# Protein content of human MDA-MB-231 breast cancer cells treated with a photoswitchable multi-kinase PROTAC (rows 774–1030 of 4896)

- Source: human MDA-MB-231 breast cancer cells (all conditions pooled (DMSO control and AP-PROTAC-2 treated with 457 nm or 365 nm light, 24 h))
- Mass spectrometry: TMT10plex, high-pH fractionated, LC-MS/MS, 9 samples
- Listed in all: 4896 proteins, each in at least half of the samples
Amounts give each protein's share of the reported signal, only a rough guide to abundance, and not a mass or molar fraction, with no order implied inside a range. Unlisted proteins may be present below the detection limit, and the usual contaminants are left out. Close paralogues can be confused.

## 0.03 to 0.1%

| symbol | name |
| --- | --- |
| ACADM | Medium-chain specific acyl-CoA dehydrogenase, mitochondrial |
| AGPS | Alkyldihydroxyacetonephosphate synthase, peroxisomal |
| ANXA7 | Annexin A7 |
| APMAP | Adipocyte plasma membrane-associated protein |
| ARPC5 | Actin-related protein 2/3 complex subunit 5 |
| ATP1B3 | Sodium/potassium-transporting ATPase subunit beta-3 |
| ATP2B1 | Plasma membrane calcium-transporting ATPase 1 |
| BAG6 | Large proline-rich protein BAG6 |
| BZW2 | eIF5-mimic protein 1 |
| CAPNS1 | Calpain small subunit 1 |
| CAV1 | Caveolin-1 |
| CBX3 | Chromobox protein homolog 3 |
| CLASP2 | CLIP-associating protein 2 |
| CORO1B | Coronin-1B |
| CSTB | Cystatin-B |
| CTNND1 | Catenin delta-1 |
| DDX19A | ATP-dependent RNA helicase DDX19A |
| DHX30 | ATP-dependent RNA helicase DHX30 |
| DNM1L | Dynamin-1-like protein |
| DUT | Deoxyuridine 5'-triphosphate nucleotidohydrolase, mitochondrial |
| DYNC1LI2 | Cytoplasmic dynein 1 light intermediate chain 2 |
| EIF2S3/EIF2S3B | Eukaryotic translation initiation factor 2 subunit 3 |
| EIF3J | Eukaryotic translation initiation factor 3 subunit J |
| ERH | Enhancer of rudimentary homolog |
| FXR1 | RNA-binding protein FXR1 |
| GBE1 | 1,4-alpha-glucan-branching enzyme |
| GFPT1 | Glutamine--fructose-6-phosphate aminotransferase [isomerizing] 1 |
| GLOD4 | Glyoxalase domain-containing protein 4 |
| HADHB | Trifunctional enzyme subunit beta, mitochondrial |
| HGS | Hepatocyte growth factor-regulated tyrosine kinase substrate |
| HINT1 | Adenosine 5'-monophosphoramidase HINT1 |
| HNRNPA3 | Heterogeneous nuclear ribonucleoprotein A3 |
| HNRNPR | Heterogeneous nuclear ribonucleoprotein R |
| IDE | Insulin-degrading enzyme |
| KLC2 | Kinesin light chain 2 |
| LETM1 | Mitochondrial proton/calcium exchanger protein |
| LRBA | Lipopolysaccharide-responsive and beige-like anchor protein |
| LUC7L | Putative RNA-binding protein Luc7-like 1 |
| MAGOH | Protein mago nashi homolog |
| MAPK1 | Mitogen-activated protein kinase 1 |
| MAT2A | S-adenosylmethionine synthase isoform type-2 |
| MIF | Macrophage migration inhibitory factor |
| MYO1B | Unconventional myosin-Ib |
| NRP1 | Neuropilin-1 |
| PCMT1 | Protein-L-isoaspartate(D-aspartate) O-methyltransferase |
| PFDN2 | Prefoldin subunit 2 |
| PPP2CA | Serine/threonine-protein phosphatase 2A catalytic subunit alpha isoform |
| PRPF19 | Pre-mRNA-processing factor 19 |
| PRPF6 | Pre-mRNA-processing factor 6 |
| PSAP | Prosaposin |
| PSMA6 | Proteasome subunit alpha type-6 |
| PTGES3 | Prostaglandin E synthase 3 |
| RAB5C | Ras-related protein Rab-5C |
| RAB8A | Ras-related protein Rab-8A |
| RALY | RNA-binding protein Raly |
| RAPH1 | Ras-associated and pleckstrin homology domains-containing protein 1 |
| RBM25 | RNA-binding protein 25 |
| RPAP3 | RNA polymerase II-associated protein 3 |
| RPL12 | Large ribosomal subunit protein uL11 |
| RPL23 | Large ribosomal subunit protein uL14 |
| RPL26 | Large ribosomal subunit protein uL24 |
| RPL27 | Large ribosomal subunit protein eL27 |
| RPL35A | Large ribosomal subunit protein eL33 |
| RPS15 | Small ribosomal subunit protein uS19 |
| RPS15A | Small ribosomal subunit protein uS8 |
| S100A10 | Protein S100-A10 |
| S100A11 | Protein S100-A11 |
| SACM1L | Phosphatidylinositol-3-phosphatase SAC1 |
| SBDS | Ribosome maturation protein SBDS |
| SEC22B | Vesicle-trafficking protein SEC22b |
| SEPTIN11 | Septin-11 |
| SRSF3 | Serine/arginine-rich splicing factor 3 |
| TMX1 | Thioredoxin-related transmembrane protein 1 |
| UBE2M | NEDD8-conjugating enzyme Ubc12 |
| ZC3HAV1 | Zinc finger CCCH-type antiviral protein 1 |

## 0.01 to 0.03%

| symbol | protein name |
| --- | --- |
| ACACA | Acetyl-CoA carboxylase 1 |
| ACSS2 | Acetyl-coenzyme A synthetase, cytoplasmic |
| ACSS3 | Acyl-CoA synthetase short-chain family member 3, mitochondrial |
| ACTR2 | Actin-related protein 2 |
| ADH5 | Alcohol dehydrogenase class-3 |
| ADK | Adenosine kinase |
| ADSS2 | Adenylosuccinate synthetase isozyme 2 |
| AFG3L2 | Mitochondrial inner membrane m-AAA protease component AFG3L2 |
| AHCYL1 | S-adenosylhomocysteine hydrolase-like protein 1 |
| AIP | AH receptor-interacting protein |
| AKAP12 | A-kinase anchor protein 12 |
| ALDH6A1 | Methylmalonate-semialdehyde/malonate-semialdehyde dehydrogenase [acylating], mitochondrial |
| APEH | Acylamino-acid-releasing enzyme |
| ARPC1A | Actin-related protein 2/3 complex subunit 1A |
| ARPC3 | Actin-related protein 2/3 complex subunit 3 |
| ATP5F1C | ATP synthase F(1) complex subunit gamma, mitochondrial |
| ATP5PB | ATP synthase peripheral stalk subunit b, mitochondrial |
| ATP5PD | ATP synthase peripheral stalk subunit d, mitochondrial |
| ATP6V1A | V-type proton ATPase catalytic subunit A |
| ATP6V1C1 | V-type proton ATPase subunit C 1 |
| BAG2 | BAG family molecular chaperone regulator 2 |
| BICD2 | Protein bicaudal D homolog 2 |
| BSG | Basigin |
| CAMK2D | Calcium/calmodulin-dependent protein kinase type II subunit delta |
| CAP2 | Adenylyl cyclase-associated protein 2 |
| CAVIN2 | Caveolae-associated protein 2 |
| CBR1 | Carbonyl reductase [NADPH] 1 |
| CCDC124 | Coiled-coil domain-containing protein 124 |
| CD9 | CD9 antigen |
| CEP55 | Centrosomal protein of 55 kDa |
| CHMP4B | Charged multivesicular body protein 4b |
| CIT | Citron Rho-interacting kinase |
| CLIC4 | Chloride intracellular channel protein 4 |
| CLINT1 | Clathrin interactor 1 |
| CLPX | ATP-dependent clpX-like chaperone, mitochondrial |
| CNP | 2',3'-cyclic-nucleotide 3'-phosphodiesterase |
| COPS4 | COP9 signalosome complex subunit 4 |
| COPS5 | COP9 signalosome complex subunit 5 |
| CSNK2A1/CSNK2A3 | Casein kinase II subunit alpha |
| CYB5R3 | NADH-cytochrome b5 reductase 3 |
| CYCS | Cytochrome c |
| DDOST | Dolichyl-diphosphooligosaccharide--protein glycosyltransferase 48 kDa subunit |
| DDX39B | Spliceosome RNA helicase DDX39B |
| DDX42 | ATP-dependent RNA helicase DDX42 |
| DNMBP | Dynamin-binding protein |
| ECHS1 | Enoyl-CoA hydratase, mitochondrial |
| EDIL3 | EGF-like repeat and discoidin I-like domain-containing protein 3 |
| EFHD2 | EF-hand domain-containing protein D2 |
| EIF1AX/EIF1AY | Eukaryotic translation initiation factor 1A, X-chromosomal |
| EIF2B1 | Translation initiation factor eIF2B subunit alpha |
| EIF4H | Eukaryotic translation initiation factor 4H |
| ELMO2 | Engulfment and cell motility protein 2 |
| EWSR1 | RNA-binding protein EWS |
| FAM120A | Constitutive coactivator of PPAR-gamma-like protein 1 |
| GFM1 | Elongation factor G, mitochondrial |
| GIGYF2 | GRB10-interacting GYF protein 2 |
| GLS | Glutaminase kidney isoform, mitochondrial |
| GTF2F1 | General transcription factor IIF subunit 1 |
| GTF2F2 | General transcription factor IIF subunit 2 |
| H1-2 | Histone H1.2 |
| HSDL2 | Hydroxysteroid dehydrogenase-like protein 2 |
| IDH3A | Isocitrate dehydrogenase [NAD] subunit alpha, mitochondrial |
| IMPA1 | Inositol monophosphatase 1 |
| IPO9 | Importin-9 |
| ITGA3 | Integrin alpha-3 |
| KHDRBS1 | KH domain-containing, RNA-binding, signal transduction-associated protein 1 |
| LARP4B | La-related protein 4B |
| LMO7 | LIM domain only protein 7 |
| LRPAP1 | Alpha-2-macroglobulin receptor-associated protein |
| LSS | Lanosterol synthase |
| LUC7L2/FMC1 | Putative RNA-binding protein Luc7-like 2 |
| MAP2K1 | Dual specificity mitogen-activated protein kinase kinase 1 |
| MAPT | Microtubule-associated protein tau |
| METAP2 | Methionine aminopeptidase 2 |
| MFGE8 | Lactadherin |
| MSH2 | DNA mismatch repair protein Msh2 |
| MSH6 | DNA mismatch repair protein Msh6 |
| MTHFD1L | Monofunctional C1-tetrahydrofolate synthase, mitochondrial |
| MYDGF | Myeloid-derived growth factor |
| NAA10 | N-alpha-acetyltransferase 10 |
| NAPA | Alpha-soluble NSF attachment protein |
| NDC80 | Kinetochore protein NDC80 homolog |
| NDUFS1 | NADH-ubiquinone oxidoreductase 75 kDa subunit, mitochondrial |
| NHERF1 | Na(+)/H(+) exchange regulatory cofactor NHE-RF1 |
| NSFL1C | NSFL1 cofactor p47 |
| NUFIP2 | FMR1-interacting protein NUFIP2 |
| NUP155 | Nuclear pore complex protein Nup155 |
| OGDH | 2-oxoglutarate dehydrogenase complex component E1 |
| OSBP | Oxysterol-binding protein 1 |
| PACSIN2 | Protein kinase C and casein kinase substrate in neurons protein 2 |
| PALLD | Palladin |
| PAPOLA | Poly(A) polymerase alpha |
| PCBP1 | Poly(rC)-binding protein 1 |
| PCM1 | Pericentriolar material 1 protein |
| PCNP | PEST proteolytic signal-containing nuclear protein |
| PCYOX1 | Prenylcysteine oxidase 1 |
| PDHB | Pyruvate dehydrogenase E1 component subunit beta, mitochondrial |
| PDLIM7 | PDZ and LIM domain protein 7 |
| PHGDH | D-3-phosphoglycerate dehydrogenase |
| PLCG1 | 1-phosphatidylinositol 4,5-bisphosphate phosphodiesterase gamma-1 |
| PLIN2 | Perilipin-2 |
| PNP | Purine nucleoside phosphorylase |
| PNPT1 | Polyribonucleotide nucleotidyltransferase 1, mitochondrial |
| POLR2B | DNA-directed RNA polymerase II subunit RPB2 |
| POR | NADPH--cytochrome P450 reductase |
| PPP1R18 | Phostensin |
| PRDX3 | Thioredoxin-dependent peroxide reductase, mitochondrial |
| PRDX5 | Peroxiredoxin-5, mitochondrial |
| PRKACA | cAMP-dependent protein kinase catalytic subunit alpha |
| PRKAR2A | cAMP-dependent protein kinase type II-alpha regulatory subunit |
| PRKCA | Protein kinase C alpha type |
| PRP4K | Serine/threonine-protein kinase PRP4 homolog |
| PRPF31 | U4/U6 small nuclear ribonucleoprotein Prp31 |
| PRPF4 | U4/U6 small nuclear ribonucleoprotein Prp4 |
| PRRC2A | Protein PRRC2A |
| PSAT1 | Phosphoserine aminotransferase |
| PSMA2 | Proteasome subunit alpha type-2 |
| PSMA3 | Proteasome subunit alpha type-3 |
| PSMB4 | Proteasome subunit beta type-4 |
| PSMB7 | Proteasome subunit beta type-7 |
| PSMD14 | 26S proteasome non-ATPase regulatory subunit 14 |
| PSMD4 | 26S proteasome non-ATPase regulatory subunit 4 |
| RB1 | Retinoblastoma-associated protein |
| RBM39 | RNA-binding protein 39 |
| RDX | Radixin |
| RECQL | ATP-dependent DNA helicase Q1 |
| RHOC | Rho-related GTP-binding protein RhoC |
| RNH1 | Ribonuclease inhibitor |
| RNPEP | Aminopeptidase B |
| RPL14 | Large ribosomal subunit protein eL14 |
| RPL22 | Large ribosomal subunit protein eL22 |
| RPL30 | Large ribosomal subunit protein eL30 |
| RPL34 | Large ribosomal subunit protein eL34 |
| RPL38 | Large ribosomal subunit protein eL38 |
| RPS12 | Small ribosomal subunit protein eS12 |
| RPS24 | Small ribosomal subunit protein eS24 |
| RPS25 | Small ribosomal subunit protein eS25 |
| RRM2 | Ribonucleoside-diphosphate reductase subunit M2 |
| S100A4 | Protein S100-A4 |
| SAMHD1 | Deoxynucleoside triphosphate triphosphohydrolase SAMHD1 |
| SCRIB | Protein scribble homolog |
| SERPINH1 | Serpin H1 |
| SH3GL1 | Endophilin-A2 |
| SLC1A5 | Neutral amino acid transporter B(0) |
| SMCHD1 | Structural maintenance of chromosomes flexible hinge domain-containing protein 1 |
| SMS | Spermine synthase |
| SOAT1 | Sterol O-acyltransferase 1 |
| SRPK1 | SRSF protein kinase 1 |
| SRPRA | Signal recognition particle receptor subunit alpha |
| SSBP1 | Single-stranded DNA-binding protein, mitochondrial |
| STT3A | Dolichyl-diphosphooligosaccharide--protein glycosyltransferase subunit STT3A |
| SUPT5H | Transcription elongation factor SPT5 |
| SUPT6H | Transcription elongation factor SPT6 |
| SYMPK | Symplekin |
| TACC1 | Transforming acidic coiled-coil-containing protein 1 |
| TCERG1 | Transcription elongation regulator 1 |
| TIAL1 | Nucleolysin TIAR |
| TK1 | Thymidine kinase, cytosolic |
| TM9SF3 | Transmembrane 9 superfamily member 3 |
| TOR1AIP1 | Torsin-1A-interacting protein 1 |
| TRIP10 | Cdc42-interacting protein 4 |
| TRIP11 | Thyroid receptor-interacting protein 11 |
| TRIP12 | E3 ubiquitin-protein ligase TRIP12 |
| TRIR | Telomerase RNA component interacting RNase |
| TSN | Translin |
| TSNAX | Translin-associated protein X |
| TSR1 | Pre-rRNA-processing protein TSR1 homolog |
| TTLL12 | Tubulin--tyrosine ligase-like protein 12 |
| TYMS | Thymidylate synthase |
| U2SURP | U2 snRNP-associated SURP motif-containing protein |
| UBE2I | SUMO-conjugating enzyme UBC9 |
| UBE2K | Ubiquitin-conjugating enzyme E2 K |
| UBE2L3 | Ubiquitin-conjugating enzyme E2 L3 |
| UBE2O | (E3-independent) E2 ubiquitin-conjugating enzyme |
| UFD1 | Ubiquitin recognition factor in ER-associated degradation protein 1 |
| UNC45A | Protein unc-45 homolog A |
| VPS26A | Vacuolar protein sorting-associated protein 26A |
| XPNPEP1 | Xaa-Pro aminopeptidase 1 |
| XRN2 | 5'-3' exoribonuclease 2 |
| YLPM1 | YLP motif-containing protein 1 |
| ZFR | Zinc finger RNA-binding protein |
| ZMPSTE24 | CAAX prenyl protease 1 homolog |